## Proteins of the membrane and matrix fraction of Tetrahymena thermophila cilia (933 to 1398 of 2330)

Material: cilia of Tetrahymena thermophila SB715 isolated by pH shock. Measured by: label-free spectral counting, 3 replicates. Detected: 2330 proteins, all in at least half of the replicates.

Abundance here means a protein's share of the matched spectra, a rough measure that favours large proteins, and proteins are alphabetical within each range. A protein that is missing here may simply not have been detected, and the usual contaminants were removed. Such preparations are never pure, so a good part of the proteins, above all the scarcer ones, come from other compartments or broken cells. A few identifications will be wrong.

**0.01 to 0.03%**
id,accession,protein_name
AAP7,AAP7,
AARSD1,AARSD1,
ACO1-1,ACO1-1,
APE4,APE4,
ARPC2,ARPC2,
ARPC3,ARPC3,
ATG10,ATG10,
ATG3,ATG3,
ATG7,ATG7,
ATPTTsubunit,ATPTTsubunit,
BBC14,BBC14,
BBC53,BBC53,
BSU2,BSU2,
C4orf47,C4orf47,
CAGE1,CAGE1,
CAT1,CAT1,
CCDC25,CCDC25,
CCDC63/114-1,CCDC63/114-1,
CCDC81-2,CCDC81-2,
CDK13,CDK13,
CEN4,CEN4,
CFAP221-2,CFAP221-2,
CFAP44-1,CFAP44-1,
CFAP46,CFAP46,
CFAP77-1,CFAP77-1,
CFAP77-2,CFAP77-2,
CNBL1,CNBL1,
COPS4,COPS4,
CRN1,CRN1,
DESI1,DESI1,
DIC5,DIC5,
DLC82,DLC82,
DRH1,DRH1,
DRH19,DRH19,
DYH12,DYH12,
DYH14,DYH14,
DYH20,DYH20,
DYH23,DYH23,
EFhand-6,EFhand-6,
FAP143,FAP143,
FARS,FARS,
FKB1,FKB1,
GND1,GND1,
GPM2,GPM2,
GPX10,GPX10,
GPX9,GPX9,
GRL3,GRL3,
GRL5,GRL5,
GRL7,GRL7,
GRT1,GRT1,
GST55,GST55,
GST58,GST58,
GST59,GST59,
GTP1,GTP1,
GTP2,GTP2,
I7MHB1,I7MHB1,Dynein light chain roadblock-type 2 protein
ICL1,ICL1,
IMB4,IMB4,
JAL1,JAL1,
LC3B,LC3B,
LC4A,LC4A,
LC7B,LC7B,
LSC1,LSC1,
MPK1,MPK1,
MPK2,MPK2,
MRNC40,MRNC40,
MRNN12,MRNN12,
MRNO31,MRNO31,
MRNO32,MRNO32,
MXR3,MXR3,
NDC1,NDC1,
NTP10,NTP10,
PACRG-3,PACRG-3,
PACRG-4,PACRG-4,
PDA1,PDA1,
PFDN2-2,PFDN2-2,
PFDN4/6,PFDN4/6,
PGrepeat-1,PGrepeat-1,
PPI8,PPI8,
PPO1,PPO1,
PSMA1,PSMA1,
PSMA7,PSMA7,
PSMB2,PSMB2,
Q22R86,Q22R86,Dynein light chain microtubule-based process
Q24CE5,Q24CE5,Dynein light chain microtubule-based process
RAB13A,RAB13A,
RAB2B,RAB2B,
RAB32,RAB32,
RAB5A,RAB5A,
RAB5B,RAB5B,
RAB61,RAB61,
RAB6B,RAB6B,
RABX32,RABX32,
RPL10,RPL10,
RPL11,RPL11,
RPL18-3,RPL18-3,
RPL27,RPL27,
RPL30,RPL30,
RPL31,RPL31,
RPL34,RPL34,
RPL35,RPL35,
RPL36,RPL36,
RPL36A,RPL36A,
RPS13,RPS13,
RPS14,RPS14,
RPS28,RPS28,
RPS30,RPS30,
RSPH1-2,RSPH1-2,
RSPH4A/6A-1,RSPH4A/6A-1,
RVB1,RVB1,
RVB2,RVB2,
SIT1,SIT1,
SPEF2,SPEF2,
SSA6,SSA6,
TCTEX1D1,TCTEX1D1,
TGP3,TGP3,
TTHERM_00001240,Q22SL3,GAF domain protein
TTHERM_000035658,W7X687,Transmembrane protein
TTHERM_00006220,Q22SB4,HVA22/TB2/DP1 family protein
TTHERM_000079459,W7XJZ4,Papain family cysteine protease
TTHERM_000113219,W7X8T2,F-actin-capping protein subunit alpha barbed-end actin filament capping
TTHERM_000148715,W7X9E9,JAB1/Mov34/MPN/PAD-1 ubiquitin protease
TTHERM_00022810,Q22RA1,Phosphoenolpyruvate phosphomutase (EC 5.4.2.9)
TTHERM_00024240,Q22R57,"Hsp90 ATPase activator, amine-terminal protein"
TTHERM_00024250,Q22R56,"Transmembrane protein, putative"
TTHERM_000284239,W7X3L3,"Dicer-related RNase III protein Dcr1p, putative"
TTHERM_000295088,W7XEJ7,Kinase domain protein
TTHERM_000311946,W7X755,"Transmembrane protein, putative"
TTHERM_000325651,W7XEY9,"Glutathione S-transferase, amine-terminal domain protein"
TTHERM_000348809,W7X057,Histidine phosphatase family (Branch protein 1)
TTHERM_00035440,Q22MH6,ABC transporter family protein
TTHERM_00041590,Q22LV8,"Glutathione S-transferase, carboxy-terminal domain protein"" glutathione metabolic process"
TTHERM_000444539,W7X7I2,Protein phosphatase methylesterase-1 (EC 3.1.1.89) protein demethylation
TTHERM_00046440,Q23DP7,TraB family protein
TTHERM_00046570,Q23DN4,Cyclic nucleotide-binding domain protein
TTHERM_00046820,Q23DK9,Uncharacterized protein
TTHERM_000474969,W7XGK2,Phosphopyruvate hydratase (EC 4.2.1.11) glycolytic process
TTHERM_00047580,Q23DD3,Uroporphyrinogen decarboxylase (EC 4.1.1.37) protoporphyrinogen IX biosynthetic process
TTHERM_00047710,Q23DC0,C2 domain protein
TTHERM_00053830,I7M6U3,Uncharacterized protein
TTHERM_00055990,I7M0C0,Enoyl-CoA hydratase/isomerase
TTHERM_00059110,I7M0E1,Roadblock/LAMTOR2 domain-containing protein
TTHERM_00059380,I7MDE4,Phosphomannomutase (EC 5.4.2.8) GDP-mannose biosynthetic process
TTHERM_000649439,W7X4R1,Dynein light chain microtubule-based process
TTHERM_000680599,W7XBP2,Uncharacterized protein
TTHERM_00068120,I7M0G0,Uncharacterized protein
TTHERM_00069400,I7LTY6,NPL4 family protein
TTHERM_00070850,I7LTZ4,SURF1-like protein
TTHERM_00074260,Q23GE0,Uncharacterized protein
TTHERM_000784329,W7X817,FAD/FMN-binding family oxidoreductase
TTHERM_00079090,Q23FV5,IBR domain protein
TTHERM_00079720,Q23FP3,SNF7 family protein vacuolar transport
TTHERM_000802459,W7XKY6,Tricarboxylate transporter transmembrane transport
TTHERM_000835349,W7X852,Ubiquitin family protein
TTHERM_00086850,Q236L2,Uncharacterized protein
TTHERM_000929569,W7X1N3,Uncharacterized protein
TTHERM_000939159,W7X4J9,Uncharacterized protein
TTHERM_000954319,W7X974,Tetratricopeptide repeat protein
TTHERM_001001223,W7X3R4,PLP-dependent L-allo-threonine aldolase cellular amino acid metabolic process
TTHERM_00101180,Q234T1,"Glutathione S-transferase, carboxy-terminal domain protein"" ""positive regulation of DNA damage response, signal transduction by p53 class mediator"
TTHERM_00101350,Q234R4,Cytochrome b5-like heme/steroid-binding domain protein
TTHERM_00102730,Q234M5,Alanine--glyoxylate transaminase (EC 2.6.1.44) organic phosphonate catabolic process
TTHERM_00105150,Q234I1,"Kap beta 3 protein, putative"" protein import into nucleus"
TTHERM_00105580,Q234E0,Uncharacterized protein
TTHERM_00107210,Q233Y5,Pyrroline-5-carboxylate reductase (EC 1.5.1.2) L-proline biosynthetic process
TTHERM_001108479,W7X6K3,Nuclear transport factor 2
TTHERM_00112500,Q22ZC1,Transmembrane protein
TTHERM_00112790,Q22Z92,B-box zinc finger protein
TTHERM_001232262,W7WX86,EF-hand calcium-binding domain protein
TTHERM_00123680,Q22YQ3,Senescence-associated protein
TTHERM_00125290,I7MEA6,"Transmembrane protein, putative"
TTHERM_00127150,I7MJ80,Uncharacterized protein
TTHERM_00127269,A4VDV3,"Oxoglutarate/malate translocator protein, putative"
TTHERM_001293241,W7XLR7,Uncharacterized protein
TTHERM_00133510,I7M8P0,Iron-binding zinc finger CDGSH type protein
TTHERM_00136080,I7MF73,3-beta hydroxysteroid dehydrogenase/isomerase family protein
TTHERM_00136220,I7M8Q3,"Transmembrane protein, putative"
TTHERM_00136460,I7MF84,Uncharacterized protein
TTHERM_00137990,I7LVQ8,"Oxidoreductase, putative"
TTHERM_00138340,I7M294,Uncharacterized protein
TTHERM_00138580,I7LVR9,Uncharacterized protein
TTHERM_00140920,I7MDR0,Helix turn-helix protein
TTHERM_00143720,I7LU96,Uncharacterized protein
TTHERM_00145400,I7M0U0,"Mg2+-specific channel-like exchanger, putative"" transmembrane transport"
TTHERM_00145830,I7LUB7,Uncharacterized protein
TTHERM_00145930,I7MDU8,SIS domain protein carbohydrate derivative metabolic process
TTHERM_00146210,I7LUC4,Uncharacterized protein
TTHERM_00146410,I7MDV7,Elongation factor Tu protein
TTHERM_00146420,I7LUC8,Uncharacterized protein
TTHERM_00147520,I7MG89,Leishmanolysin family protein cell adhesion
TTHERM_00148800,I7LWA6,Tubulin-specific chaperone A post-chaperonin tubulin folding pathway
TTHERM_00149310,I7M2U5,Uncharacterized protein
TTHERM_00149590,I7M2V0,Leucine rich repeat protein
TTHERM_00151670,I7MLA1,Zinc-binding dehydrogenase family oxidoreductase
TTHERM_00152190,I7MGK0,Serine/threonine-protein phosphatase (EC 3.1.3.16)
TTHERM_00161660,Q22VW8,Uncharacterized protein
TTHERM_001663099,W7X8C8,Kinase domain protein
TTHERM_00185560,Q22T56,Uncharacterized protein
TTHERM_00189160,I7M1H3,Uncharacterized protein
TTHERM_00189430,I7LUZ8,Hsp90 ATPase activator
TTHERM_00193330,Q23KK2,FHA domain protein
TTHERM_00196100,Q23K24,Ligand-effect modulator 3 LEM3 family protein
TTHERM_00196150,Q23K19,Uncharacterized protein
TTHERM_00196490,Q23JY5,Arrestin
TTHERM_00213560,Q22N79,Serine/Threonine kinase domain protein
TTHERM_00216030,I7LVW4,Uncharacterized protein
TTHERM_00218690,I7M2F6,Autophagy-related protein
TTHERM_00219140,I7M2G4,Uncharacterized protein
TTHERM_00220690,I7MFP1,Glycosyl hydrolase family 31 protein carbohydrate metabolic process
TTHERM_00221019,A4VDB2,Aurora kinase (EC 2.7.11.1)
TTHERM_00225780,Q23C04,Adaptin amine-terminal region protein intracellular protein transport
TTHERM_00225880,Q23BZ4,"Transmembrane protein, putative"
TTHERM_00239080,I7LXG3,Charged multivesicular body protein 1a (Chromatin-modifying protein 1a) mitotic chromosome condensation
TTHERM_00241970,I7LXH9,Anamorsin homolog (Fe-S cluster assembly protein DRE2 homolog) iron-sulfur cluster assembly
TTHERM_00242188,A4VCU8,Uncharacterized protein
TTHERM_00242650,I7MIU2,EGF-like domain protein
TTHERM_00245080,Q245Z0,Ubiquitin carboxyl-terminal hydrolase (EC 3.4.19.12) ubiquitin-dependent protein catabolic process
TTHERM_00245190,Q245X9,Synaptobrevin vesicle-mediated transport
TTHERM_00248450,Q245K3,Oxysterol-binding protein lipid transport
TTHERM_00249650,Q23QW8,Cell surface immobilization antigen
TTHERM_00255660,Q23QL3,"Transmembrane protein, putative"
TTHERM_00259350,Q22UE7,Monothiol glutaredoxin-S11 protein
TTHERM_00260670,Q22UB8,"Transmembrane protein, putative"
TTHERM_00262990,Q22U84,Transmembrane protein
TTHERM_00263039,A4VEN4,"WD domain, G-beta repeat protein"
TTHERM_00263150,Q22U68,Tetratricopeptide repeat protein
TTHERM_00263290,Q22U54,SF-assemblin/beta giardin family protein
TTHERM_00263440,Q22U39,"Tat-interacting protein TIP30, putative"
TTHERM_00264950,Q22TY7,Gtr1/RagA G motif protein
TTHERM_00266760,I7M180,Transmembrane protein
TTHERM_00268000,I7LUQ4,Uncharacterized protein
TTHERM_00277070,I7LVB7,Kinase domain protein
TTHERM_00277490,I7M1V6,Copine protein
TTHERM_00279780,I7M8D8,Dual specificity phosphatase domain protein
TTHERM_00279880,I7MK94,AdoMet-dependent proline di-methyltransferase N-terminal protein amino acid methylation
TTHERM_00283700,I7MKA9,Histidine phosphatase family (Branch protein 1)
TTHERM_00283850,I7MEX7,Uncharacterized protein
TTHERM_00285290,I7LVI5,Ubiquitin-conjugating enzyme E2
TTHERM_00285620,I7LVJ1,NAC domain protein
TTHERM_00286790,I7M8K4,Serine/Threonine kinase domain protein
TTHERM_00295650,I7MIF0,Serine/Threonine kinase domain protein
TTHERM_00295670,I7M0Y7,"Embryo-abundant protein, putative"
TTHERM_00297130,I7M7H3,Uncharacterized protein
TTHERM_00298561,A4VCX6,"Transmembrane protein, putative"
TTHERM_00299760,I7MIB6,Alpha/beta fold hydrolase
TTHERM_00300120,I7LXB1,EF hand protein
TTHERM_00305641,A4VD94,Transmembrane protein
TTHERM_00310900,I7ML23,Metal-dependent phosphohydrolase
TTHERM_00312160,Q22KR4,Uncharacterized protein
TTHERM_00312480,Q22KN3,Uncharacterized protein
TTHERM_00313680,Q22KB3,Uncharacterized protein
TTHERM_00316190,I7M978,Type III restriction enzyme protein import
TTHERM_00317210,I7MG70,Hydroxymethylbilane synthase (EC 2.5.1.61) porphyrin-containing compound biosynthetic process
TTHERM_00320040,Q237T1,Uncharacterized protein
TTHERM_00338320,I7M882,"Transmembrane protein, putative"
TTHERM_00338450,I7MEQ4,Uncharacterized protein
TTHERM_00339700,I7MK11,RRM domain-containing protein
TTHERM_00339800,I7MK15,Cyclic nucleotide-binding domain protein
TTHERM_00339830,I7MER1,Sensor histidine kinase response protein phosphorelay signal transduction system
TTHERM_00340060,I7MER5,M20/M25/M40 family peptidase
TTHERM_00340240,I7MK24,Uncharacterized protein
TTHERM_00347970,I7MLM5,Kelch motif protein
TTHERM_00349060,I7MHB9,Uncharacterized protein
TTHERM_00349080,I7MLP6,Uncharacterized protein
TTHERM_00351160,I7M3B5,cGMP-dependent protein kinase
TTHERM_00353460,I7LWU2,Peptidase M1 family aminopeptidase
TTHERM_00354630,Q22YA7,Rab-family small GTPase
TTHERM_00357020,Q22XW9,MYND-type domain-containing protein
TTHERM_00361490,Q22PJ5,"Transmembrane protein, putative"
TTHERM_00370740,I7MDJ7,Cation channel family protein
TTHERM_00370750,I7LU20,DNA polymerase delta C4-type zinc-finger protein
TTHERM_00371010,I7LU25,"Centrin, EF-hand protein"
TTHERM_00378560,Q23FG1,Eukaryotic translation initiation factor 3 subunit 8
TTHERM_00378620,Q23FF5,Cytochrome C oxidase subunit Vb protein
TTHERM_00382370,Q23F77,Uncharacterized protein
TTHERM_00383600,Q23F53,Uncharacterized protein
TTHERM_00384680,Q23RM4,Uncharacterized protein
TTHERM_00387030,Q23RI7,Calpain family cysteine protease
TTHERM_00389900,Q23R98,"Linear amide C-N hydrolase, choloylglycine hydrolase family protein"" fatty acid metabolic process"
TTHERM_00391300,Q233M0,Chaperone protein DnaJ protein folding
TTHERM_00391440,Q233K6,Thiamine pyrophosphokinase (EC 2.7.6.2) thiamine diphosphate biosynthetic process
TTHERM_00405520,I7M7K1,"Taurine catabolism dioxygenase, TauD/TfdA family protein"
TTHERM_00405530,I7M123,NAD-dependent aldehyde dehydrogenase family protein
TTHERM_00408840,I7M917,OsmC family protein
TTHERM_00418580,Q22NU3,"Transcription factor iib protein, putative"
TTHERM_00419759,A4VEY9,Ankyrin repeat protein
TTHERM_00426100,Q23AE9,WD40 domain protein
TTHERM_00426260,Q23AD3,Uncharacterized protein
TTHERM_00433450,Q231B2,Uncharacterized protein
TTHERM_00441950,I7LTL0,Sperm-tail PG-rich repeat protein
TTHERM_00442700,I7M6N2,Uncharacterized protein
TTHERM_00442920,I7MD58,Kinase domain protein
TTHERM_00443120,I7MD62,Uncharacterized protein
TTHERM_00446510,I7MA07,Protein phosphatase 2C containing protein
TTHERM_00460500,Q23Q34,Cilia-and flagella-associated protein 96
TTHERM_00467520,I7MIW4,Uncharacterized protein
TTHERM_00471060,I7M6J7,SGS domain protein
TTHERM_00475329,A4VD00,"Serine/threonine protein phosphatase 4 regulatory subunit, putative"
TTHERM_00486310,I7MCZ0,Uncharacterized protein
TTHERM_00486610,I7LZZ8,Uncharacterized protein
TTHERM_00486780,I7MCZ9,Amidinotransferase
TTHERM_00486800,I7MGJ6,Rhodanese-like domain protein
TTHERM_00487140,I7M6I4,60S ribosomal protein L28
TTHERM_00492440,I7M3C5,Ubiquitin thioesterase (EC 3.4.19.12) protein K48-linked deubiquitination
TTHERM_00492789,A4VD28,Hypoxanthine phosphoribosyltransferase (EC 2.4.2.8) IMP salvage
TTHERM_00497809,A4VCP3,Uncharacterized protein
TTHERM_00497990,I7MK25,Eukaryotic translation initiation factor 4C
TTHERM_00498260,I7MK35,Uncharacterized protein
TTHERM_00522250,I7MIQ5,Uncharacterized protein
TTHERM_00522290,I7LUK4,Uncharacterized protein
TTHERM_00522370,I7M136,Cation channel family protein
TTHERM_00522560,I7M7L8,Diacylglycerol kinase (DAG kinase) (EC 2.7.1.107) protein kinase C-activating G protein-coupled receptor signaling pathway
TTHERM_00526720,I7MK56,"Transmembrane protein, putative"
TTHERM_00526980,I7MB86,Serine/Threonine kinase domain protein
TTHERM_00527320,I7M4R2,Queuosine salvage protein
TTHERM_00529580,I7MGB8,Kelch motif protein
TTHERM_00532090,Q248F8,"Transmembrane protein, putative"
TTHERM_00535120,I7M3H8,MFS transporter
TTHERM_00535690,I7M3I9,TIP41like family protein regulation of phosphoprotein phosphatase activity
TTHERM_00537400,I7M3K4,Uncharacterized protein
TTHERM_00537429,A4VD11,Protein phosphatase 2c
TTHERM_00540090,I7MDI8,"Kinase domain protein, putative"
TTHERM_00541470,I7M094,Uncharacterized protein
TTHERM_00558380,I7LWM3,Serine/Threonine kinase domain protein
TTHERM_00558600,I7LWM7,Thioredoxin domain protein
TTHERM_00561710,I7M772,Uncharacterized protein
TTHERM_00564090,I7M9H5,Dpy-30 motif protein
TTHERM_00564510,I7LWH4,Uncharacterized protein
TTHERM_00569060,Q24I68,Adenylyl cyclase-associated protein actin filament organization
TTHERM_00569100,Q24I64,Thioredoxin
TTHERM_00569490,Q24I27,EF-hand protein
TTHERM_00571770,Q24HZ7,Uncharacterized protein
TTHERM_00577250,Q22UX8,Uncharacterized protein
TTHERM_00578550,I7MH43,"Transmembrane protein, putative"
TTHERM_00578880,I7LWQ3,Uncharacterized protein
TTHERM_00579200,I7M9R6,Cyclic nucleotide-binding domain protein
TTHERM_00581990,Q23Q89,"Trk system potassium uptake protein TrkA, amine-terminal domain protein"
TTHERM_00585480,I7LTC4,Protein phosphatase 2C containing protein
TTHERM_00586610,I7M2A3,Endonuclease/exonuclease/phosphatase family protein phosphatidylinositol dephosphorylation
TTHERM_00591660,I7LVU3,Importin-beta amine-terminal domain protein intracellular protein transport
TTHERM_00601860,Q22YL0,Uncharacterized protein
TTHERM_00614840,I7MIG8,Uncharacterized protein
TTHERM_00616400,I7MII4,Uncharacterized protein
TTHERM_00616570,I7MMA8,Kinase domain protein
TTHERM_00624430,Q240U0,Methionine aminopeptidase 2 (MAP 2) (MetAP 2) (EC 3.4.11.18) (Peptidase M) protein initiator methionine removal
TTHERM_00628400,Q23RV8,C2H2-type domain-containing protein
TTHERM_00628690,Q23RS9,Ubiquitin-conjugating enzyme
TTHERM_00632890,Q22X64,Kinesin-associated protein
TTHERM_00633370,Q22X16,EF-hand domain-containing protein
TTHERM_00633390,Q22X14,CPC1/SPEF2 domain-containing protein
TTHERM_00633580,Q22WZ5,Uncharacterized protein
TTHERM_00633610,Q22WZ2,Uncharacterized protein
TTHERM_00636900,Q22HL3,Porphobilinogen synthase (EC 4.2.1.24) protoporphyrinogen IX biosynthetic process
TTHERM_00637269,A4VF51,Type A von willebrand factor domain protein
TTHERM_00641120,Q23F20,PCI-domain protein
TTHERM_00644590,Q23EX1,Tetratricopeptide repeat protein
TTHERM_00644650,Q23EW5,START domain protein
TTHERM_00648940,I7LZQ6,"WD domain, G-beta repeat protein"
TTHERM_00649010,I7MCQ5,"Ubiquitin-associated domain protein, putative"
TTHERM_00649060,I7MCQ6,Uncharacterized protein
TTHERM_00649160,I7LZR0,Uncharacterized protein
TTHERM_00649440,I7M691,Tetratricopeptide repeat protein
TTHERM_00653940,Q23AY3,Eukaryotic translation initiation factor 3 subunit H (eIF3h) formation of cytoplasmic translation initiation complex
TTHERM_00655280,Q22H24,Uncharacterized protein
TTHERM_00656120,Q22GU4,Troponin C
TTHERM_00658830,I7M3P3,ANK_REP_REGION domain-containing protein
TTHERM_00670220,I7M4A3,Amine-terminal domain guanylate-binding protein
TTHERM_00672230,Q23E32,Kinase domain protein
TTHERM_00677980,I7MJV2,RING-type domain-containing protein
TTHERM_00683300,I7LY08,Gtr1/RagA G motif protein
TTHERM_00686250,I7LXN4,Fumble protein coenzyme A biosynthetic process
TTHERM_00688460,I7MMT4,"Rho GDP-dissociation inhibitor, putative"
TTHERM_00688800,I7MJL4,EF-hand pair protein
TTHERM_00689970,I7MMU4,Pleckstrin 2 pleckstrin-like (PH) domain protein
TTHERM_00691110,I7M660,ADP-ribosylation factor(Arf)/Arf-like (Arl) small GTPase family protein
TTHERM_00691440,I7M666,Kelch motif protein
TTHERM_00697550,Q24C21,Tetraspanin family protein
TTHERM_00701160,Q22LN3,YKT6-family R-SNARE protein vesicle-mediated transport
TTHERM_00705050,I7M0P6,Nascent polypeptide-associated complex subunit beta
TTHERM_00713470,Q24CV5,2-oxoglutarate/malate carrier protein transmembrane transport
TTHERM_00716020,I7MCM4,Uridine/cytidine kinase (EC 2.7.1.48) UMP salvage
TTHERM_00723080,I7MFQ3,Uncharacterized protein
TTHERM_00723540,I7MFS0,ZPR1 zinc-finger protein
TTHERM_00723640,I7MFS4,cGMP-dependent protein kinase (EC 2.7.11.12)
TTHERM_00725970,Q24GJ3,Group 1 family glycosyltransferase
TTHERM_00725999,A4VCQ8,"Transmembrane protein, putative"
TTHERM_00726110,Q24GH9,Protein kinase
TTHERM_00731410,Q245H1,Uncharacterized protein
TTHERM_00732850,Q245C6,Tetratricopeptide repeat protein
TTHERM_00758850,Q23JM0,Tetratricopeptide repeat protein
TTHERM_00766400,I7LXQ6,PfpI family intracellular protease
TTHERM_00773410,I7LSZ0,"Hsp90 ATPase activator, amine-terminal protein"
TTHERM_00773580,I7MFH3,Cytochrome C-like protein
TTHERM_00780640,I7MJ81,GAF domain protein
TTHERM_00784640,Q231M5,"Transmembrane protein, putative"
TTHERM_00784680,Q231M1,RING-type domain-containing protein
TTHERM_00785860,Q23ZH8,Uncharacterized protein
TTHERM_00787080,Q23ZF5,Ligand-effect modulator 3 LEM3 family protein
TTHERM_00805850,Q233U0,Uncharacterized protein
TTHERM_00805860,Q233T9,Uncharacterized protein
TTHERM_00813040,Q22SS7,PCI-domain protein
TTHERM_00823410,I7MCF2,Serine/threonine-protein phosphatase
TTHERM_00825340,I7LZE6,"Transmembrane protein, putative"
TTHERM_00825630,I7MCE9,Uncharacterized protein
TTHERM_00827130,Q22EF6,VTA1-like protein late endosome to vacuole transport via multivesicular body sorting pathway
TTHERM_00849200,Q23R64,"Diphosphomevalonate decarboxylase (EC 4.1.1.33) ""cholesterol biosynthetic process"
TTHERM_00850590,Q23R24,Uncharacterized protein
TTHERM_00857920,Q23YW6,LITAF-like zinc ribbon domain protein
TTHERM_00877000,Q23H42,Uncharacterized protein
TTHERM_00885820,Q239Z7,Histidine phosphatase family (Branch 2) protein
TTHERM_00886960,Q239Y2,Ferlin 2
TTHERM_00899460,Q23YB7,Peroxisomal 3-ketoacyl-CoA thiolase B
TTHERM_00923030,Q23WP2,Golgi apparatus membrane protein TVP23 homolog
TTHERM_00925340,Q22E24,Lipid-A-disaccharide synthase (EC 2.4.1.182) lipid A biosynthetic process
TTHERM_00927000,Q22DV9,SCAMP family protein protein transport
TTHERM_00927240,Q22DT6,Short chain dehydrogenase
TTHERM_00939140,Q22DM9,PX-SNX8-Mvp1p-like protein
TTHERM_00947460,I7LZD7,ADP-ribosylation factor-like protein
TTHERM_00954240,Q23MP0,Dynein 18 kDa light chain
TTHERM_01001220,Q24HK1,Uncharacterized protein
TTHERM_01002710,Q22D47,"Syntaxin-73 protein, putative"
TTHERM_01005140,Q22XT2,Uncharacterized protein
TTHERM_01005220,Q22XS4,Glutamine--fructose-6-phosphate transaminase (isomerizing) (EC 2.6.1.16) carbohydrate derivative biosynthetic process
TTHERM_01027460,Q22CN2,Uncharacterized protein
TTHERM_01035650,Q24I95,EF-hand pair protein
TTHERM_01049180,Q24BW9,AT hook motif protein
TTHERM_01049200,Q24BW7,Glutamate dehydrogenase cellular amino acid metabolic process
TTHERM_01049330,Q24BV4,Uncharacterized protein
TTHERM_01050430,Q22XL3,Hpt domain protein
TTHERM_01079090,Q24CE2,Uncharacterized protein
TTHERM_01080400,Q22C30,Dioxygenase domain protein
TTHERM_01084100,Q22BV7,Glutamine synthetase (EC 6.3.1.2) glutamine biosynthetic process
TTHERM_01084410,Q22BS7,Gamma-soluble NSF attachment protein
TTHERM_01085690,Q22BQ1,PX domain protein intracellular protein transport
TTHERM_01091280,Q24BQ4,Vacuolar sorting receptor
TTHERM_01094890,Q22ZH1,Uncharacterized protein
TTHERM_01104920,Q24D67,Developmentally-regulated GTP-binding protein
TTHERM_01109800,Q22B75,Uncharacterized protein
TTHERM_01122730,Q23S18,von willebrand factor type A domain protein
TTHERM_01124020,Q22B36,Modifier of rudimentary (Mod(R)) protein protein transport
TTHERM_01144910,Q24DN0,"Transmembrane protein, putative"
TTHERM_01188360,Q239R1,"ATP synthase subunit d, mitochondrial"" ATP synthesis coupled proton transport"
TTHERM_01222570,Q24GS3,Uncharacterized protein
TTHERM_01243470,Q24BS5,Mif4g domain protein
TTHERM_01250130,Q23YG0,Arrestin
TTHERM_01251190,Q23IA2,Cell surface immobilization antigen
TTHERM_01261780,Q24DF0,Calpain family cysteine protease
TTHERM_01299660,Q24BB1,SCP-2 sterol transfer family protein
TTHERM_01309090,Q229Y7,DNA/pantothenate metabolism flavoprotein
TTHERM_01337360,Q229U4,PX-SNX-like domain protein
TTHERM_01339580,Q24HQ9,Hyaluronan/mRNA-binding family protein
TTHERM_01344690,Q24FS1,Pseudouridine-5'-phosphate glycosidase metabolic process
TTHERM_01347930,Q229Q2,MFS transporter
TTHERM_01609750,Q228B1,"WD domain, G-beta repeat protein"
TTHERM_01731490,Q227R5,Leishmanolysin family protein (Fragment) cell adhesion
TTLL12A,TTLL12A,
TTP80,TTP80,
TWI2,TWI2,
VARS1/2,VARS1/2,
VBP1,VBP1,
VMA7,VMA7,
VPS25,VPS25,
VPS29,VPS29,
W7XJB1,W7XJB1,Dynein light chain microtubule-based process
XRN3,XRN3,
YDJ1�,YDJ1�,